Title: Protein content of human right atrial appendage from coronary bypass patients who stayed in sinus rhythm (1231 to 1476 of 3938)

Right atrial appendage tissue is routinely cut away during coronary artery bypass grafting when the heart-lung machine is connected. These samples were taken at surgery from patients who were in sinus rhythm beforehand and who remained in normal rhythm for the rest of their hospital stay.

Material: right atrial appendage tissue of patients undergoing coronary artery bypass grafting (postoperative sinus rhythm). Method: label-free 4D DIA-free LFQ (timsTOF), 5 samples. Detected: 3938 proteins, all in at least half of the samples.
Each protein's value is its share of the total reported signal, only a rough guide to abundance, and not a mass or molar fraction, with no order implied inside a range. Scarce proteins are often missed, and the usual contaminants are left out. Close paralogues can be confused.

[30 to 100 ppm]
symbol,protein
AAMDC,Mth938 domain-containing protein
ABCA8,ABC-type organic anion transporter ABCA8
ABHD11,sn-1-specific diacylglycerol lipase ABHD11
ACTR1B,Beta-centractin
ADHFE1,"Hydroxyacid-oxoacid transhydrogenase, mitochondrial"
AIMP2,Aminoacyl tRNA synthase complex-interacting multifunctional protein 2
ALYREF,THO complex subunit 4
ANK3,Ankyrin-3
ANXA3,Annexin A3
AP2A1,AP-2 complex subunit alpha-1
AP2B1,AP-2 complex subunit beta
AP2M1,AP-2 complex subunit mu
APEH,Acylamino-acid-releasing enzyme
APEX1,DNA repair nuclease/redox regulator APEX1
APOA4,Apolipoprotein A-IV
ARHGDIB,Rho GDP-dissociation inhibitor 2
ARPC3,Actin-related protein 2/3 complex subunit 3
ARSB,Arylsulfatase B
ART3,Ecto-ADP-ribosyltransferase 3
ATIC,Bifunctional purine biosynthesis protein ATIC
ATP6V1B2,"V-type proton ATPase subunit B, brain isoform"
ATPAF1,ATP synthase mitochondrial F1 complex assembly factor 1
AUH,"Methylglutaconyl-CoA hydratase, mitochondrial"
BAG2,BAG family molecular chaperone regulator 2
BCAP29,B-cell receptor-associated protein 29
BLVRA,Biliverdin reductase A
BZW2,eIF5-mimic protein 1
C11orf54,Ester hydrolase C11orf54
C1R,Complement C1r subcomponent
C5,Complement C5
C8A,Complement component C8 alpha chain
CAND1,Cullin-associated NEDD8-dissociated protein 1
CAND2,Cullin-associated NEDD8-dissociated protein 2
CASK,Peripheral plasma membrane protein CASK
CAST,Calpastatin
CAV2,Caveolin-2
CAVIN3,Caveolae-associated protein 3
CBR4,3-oxoacyl-[acyl-carrier-protein] reductase
CBX1,Chromobox protein homolog 1
CCDC141,Coiled-coil domain-containing protein 141
CD109,CD109 antigen
CFI,Complement factor I
CNN1,Calponin-1
COL28A1,Collagen alpha-1(XXVIII) chain
COMMD9,COMM domain-containing protein 9
COPB2,Coatomer subunit beta'
COPG1,Coatomer subunit gamma-1
COPS2,COP9 signalosome complex subunit 2
COPS3,COP9 signalosome complex subunit 3
COQ7,"NADPH-dependent 3-demethoxyubiquinone 3-hydroxylase, mitochondrial"
CRELD1,Protein disulfide isomerase CRELD1
CTNNB1,Catenin beta-1
CTSC,Dipeptidyl peptidase 1
CTSZ,Cathepsin Z
DAZAP1,DAZ-associated protein 1
DCTN1,Dynactin subunit 1
DCTN4,Dynactin subunit 4
DDI2,Protein DDI1 homolog 2
DDX3X,ATP-dependent RNA helicase DDX3X
DDX6,Probable ATP-dependent RNA helicase DDX6
DIABLO,Diablo IAP-binding mitochondrial protein
DMAC1,Distal membrane-arm assembly complex protein 1
DNAJA3,"DnaJ homolog subfamily A member 3, mitochondrial"
DNM1L,Dynamin-1-like protein
DNM2,Dynamin-2
DNPEP,Aspartyl aminopeptidase
DSC2,Desmocollin-2
DYNC1LI2,Cytoplasmic dynein 1 light intermediate chain 2
EFR3A,Protein EFR3 homolog A
EIF3B,Eukaryotic translation initiation factor 3 subunit B
EIF3C/EIF3CL,Eukaryotic translation initiation factor 3 subunit C
EIF3K,Eukaryotic translation initiation factor 3 subunit K
EMC2,ER membrane protein complex subunit 2
EML2,Echinoderm microtubule-associated protein-like 2
EPHA4,Ephrin type-A receptor 4
EPRS1,Bifunctional glutamate/proline--tRNA ligase
ERAP1,Endoplasmic reticulum aminopeptidase 1
FAHD2A/FAHD2B,"Oxaloacetate tautomerase FAHD2A, mitochondrial"
FASN,Fatty acid synthase
FBN2,Fibrillin-2
FKBP9,Peptidyl-prolyl cis-trans isomerase FKBP9
FLOT1,Flotillin-1
FN3K,Fructosamine-3-kinase
FUS,RNA-binding protein FUS
GATM,"Glycine amidinotransferase, mitochondrial"
GCDH,"Glutaryl-CoA dehydrogenase, mitochondrial"
GET3,ATPase GET3
GLS,"Glutaminase kidney isoform, mitochondrial"
GNG5/GNG5B,Guanine nucleotide-binding protein G(I)/G(S)/G(O) subunit gamma-5
GPAT3,Glycerol-3-phosphate acyltransferase 3
GPS1,COP9 signalosome complex subunit 1
H1-0,Histone H1.0
HAGH,"Hydroxyacylglutathione hydrolase, mitochondrial"
HEBP1,Heme-binding protein 1
HIGD2A,"HIG1 domain family member 2A, mitochondrial"
HLA-C,"HLA class I histocompatibility antigen, C alpha chain"
HLA-DRB1,"HLA class II histocompatibility antigen, DRB1 beta chain"
HNRNPH3,Heterogeneous nuclear ribonucleoprotein H3
HSD17B4,Peroxisomal multifunctional enzyme type 2
HSD17B8,(3R)-3-hydroxyacyl-CoA dehydrogenase
HYOU1,Hypoxia up-regulated protein 1
IGHV3-43D/IGHV3-9,Immunoglobulin heavy variable 3-43D
IGKV1D-39/IGKV1-39,Immunoglobulin kappa variable 1D-39
IGLV3-21,Immunoglobulin lambda variable 3-21
IMPA1,Inositol monophosphatase 1
IPO5,Importin-5
ISCU,Iron-sulfur cluster assembly enzyme ISCU
KIF5B,Kinesin-1 heavy chain
KLKB1,Plasma kallikrein
KPNA4,Importin subunit alpha-3
KRT18,"Keratin, type I cytoskeletal 18"
L2HGDH,"L-2-hydroxyglutarate dehydrogenase, mitochondrial"
LAMTOR5,Ragulator complex protein LAMTOR5
LBP,Lipopolysaccharide-binding protein
LMAN2,Vesicular integral-membrane protein VIP36
LRPAP1,Alpha-2-macroglobulin receptor-associated protein
LSM2,U6 snRNA-associated Sm-like protein LSm2
LTA4H,Leukotriene A-4 hydrolase
LTBP2,Latent-transforming growth factor beta-binding protein 2
LYPLA1,Acyl-protein thioesterase 1
LYPLAL1,Lysophospholipase-like protein 1
M6PR,Cation-dependent mannose-6-phosphate receptor
MANF,Mesencephalic astrocyte-derived neurotrophic factor
MAP1A,Microtubule-associated protein 1A
MAP1B,Microtubule-associated protein 1B
MAPK1,Mitogen-activated protein kinase 1
MAPK8IP1,C-Jun-amino-terminal kinase-interacting protein 1
MATR3,Matrin-3
MFGE8,Lactadherin
MFN2,Mitofusin-2
MPI,Mannose-6-phosphate isomerase
MRC2,C-type mannose receptor 2
MRPL12,Large ribosomal subunit protein bL12m
MRPL20,Large ribosomal subunit protein bL20m
MRPS34,Small ribosomal subunit protein mS34
MSI2,RNA-binding protein Musashi homolog 2
MTAP,S-methyl-5'-thioadenosine phosphorylase
MTHFD1,"C-1-tetrahydrofolate synthase, cytoplasmic"
MTUS1,Microtubule-associated tumor suppressor 1
MYO18A,Unconventional myosin-XVIIIa
NAMPT,Nicotinamide phosphoribosyltransferase
NDRG1,Protein NDRG1
NDUFC1,"NADH dehydrogenase [ubiquinone] 1 subunit C1, mitochondrial"
NEXN,Nexilin
NHLRC2,NHL repeat-containing protein 2
NIBAN2,Protein Niban 2
NLRX1,NLR family member X1
NME1,Nucleoside diphosphate kinase A
NPC2,NPC intracellular cholesterol transporter 2
NPTN,Neuroplastin
NSFL1C,NSFL1 cofactor p47
NT5E,5'-nucleotidase
NTM,Neurotrimin
NUP205,Nuclear pore complex protein Nup205
OLA1,Obg-like ATPase 1
OMA1,"Metalloendopeptidase OMA1, mitochondrial"
OPLAH,5-oxoprolinase
PAICS,Bifunctional phosphoribosylaminoimidazole carboxylase/phosphoribosylaminoimidazole succinocarboxamide synthetase
PCBD1,Pterin-4-alpha-carbinolamine dehydratase
PDCD6,Programmed cell death protein 6
PDK2,"[Pyruvate dehydrogenase (acetyl-transferring)] kinase isozyme 2, mitochondrial"
PDP1,"[Pyruvate dehydrogenase [acetyl-transferring]]-phosphatase 1, mitochondrial"
PFDN6,Prefoldin subunit 6
PI16,Peptidase inhibitor 16
PLD3,5'-3' exonuclease PLD3
PLEKHA7,Pleckstrin homology domain-containing family A member 7
PLPBP,Pyridoxal phosphate homeostasis protein
PPM1F,Protein phosphatase 1F
PPP2R2A,Serine/threonine-protein phosphatase 2A 55 kDa regulatory subunit B alpha isoform
PPP5C,Serine/threonine-protein phosphatase 5
PRMT1,Protein arginine N-methyltransferase 1
PRPF31,U4/U6 small nuclear ribonucleoprotein Prp31
PRPS1,Ribose-phosphate pyrophosphokinase 1
PRXL2A,Peroxiredoxin-like 2A
PSMB3,Proteasome subunit beta type-3
PSMB7,Proteasome subunit beta type-7
PSMC5,26S proteasome regulatory subunit 8
PSMD11,26S proteasome non-ATPase regulatory subunit 11
PSMD3,26S proteasome non-ATPase regulatory subunit 3
PSMD7,26S proteasome non-ATPase regulatory subunit 7
PSME2,Proteasome activator complex subunit 2
PTDSS1,Phosphatidylserine synthase 1
PTGR2,Prostaglandin reductase 2
RAB18,Ras-related protein Rab-18
RAB4A,Ras-related protein Rab-4A
RAB5C,Ras-related protein Rab-5C
RAB8B,Ras-related protein Rab-8B
RABGAP1L,Rab GTPase-activating protein 1-like
RAD21,Double-strand-break repair protein rad21 homolog
RALA,Ras-related protein Ral-A
RANBP2,E3 SUMO-protein ligase RanBP2
RAP1B,Ras-related protein Rap-1b
RBP4,Retinol-binding protein 4
RDX,Radixin
RER1,Protein RER1
RETN,Resistin
RHOG,Rho-related GTP-binding protein RhoG
RHOT1,Mitochondrial Rho GTPase 1
RPL19,Large ribosomal subunit protein eL19
RPL22,Large ribosomal subunit protein eL22
RPL28,Large ribosomal subunit protein eL28
RPS10,Small ribosomal subunit protein eS10
RPS15A,Small ribosomal subunit protein uS8
RPS19,Small ribosomal subunit protein eS19
RPS25,Small ribosomal subunit protein eS25
RTRAF,"RNA transcription, translation and transport factor protein"
S100A9,Protein S100-A9
SAR1A,Small COPII coat GTPase SAR1A
SCP2,Sterol carrier protein 2
SCRN1,Secernin-1
SEC23A,Protein transport protein Sec23A
SEPTIN11,Septin-11
SERPINB1,Leukocyte elastase inhibitor
SERPIND1,Heparin cofactor 2
SF3B2,Splicing factor 3B subunit 2
SH3BGRL3,SH3 domain-binding glutamic acid-rich-like protein 3
SH3GLB2,Endophilin-B2
SIRT3,"NAD-dependent protein deacetylase sirtuin-3, mitochondrial"
SNRPD3,Small nuclear ribonucleoprotein Sm D3
SPCS2,Signal peptidase complex subunit 2
SQOR,"Sulfide:quinone oxidoreductase, mitochondrial"
SRSF1,Serine/arginine-rich splicing factor 1
SRSF3,Serine/arginine-rich splicing factor 3
STBD1,Starch-binding domain-containing protein 1
STRAP,Serine-threonine kinase receptor-associated protein
TBCA,Tubulin-specific chaperone A
TFG,Protein TFG
TGFB1I1,Transforming growth factor beta-1-induced transcript 1 protein
THSD4,Thrombospondin type-1 domain-containing protein 4
TIMM10,Mitochondrial import inner membrane translocase subunit Tim10
TIMM21,Mitochondrial import inner membrane translocase subunit Tim21
TNPO1,Transportin-1
TOR1AIP1,Torsin-1A-interacting protein 1
TP53RK,EKC/KEOPS complex subunit TP53RK
TSN,Translin
TXNL1,Thioredoxin-like protein 1
TXNRD2,"Thioredoxin reductase 2, mitochondrial"
UBR4,E3 ubiquitin-protein ligase UBR4
UCHL1,Ubiquitin carboxyl-terminal hydrolase isozyme L1
USO1,General vesicular transport factor p115
USP14,Ubiquitin carboxyl-terminal hydrolase 14
USP5,Ubiquitin carboxyl-terminal hydrolase 5
VPS26A,Vacuolar protein sorting-associated protein 26A
VWA1,von Willebrand factor A domain-containing protein 1
VWF,von Willebrand factor
ZMPSTE24,CAAX prenyl protease 1 homolog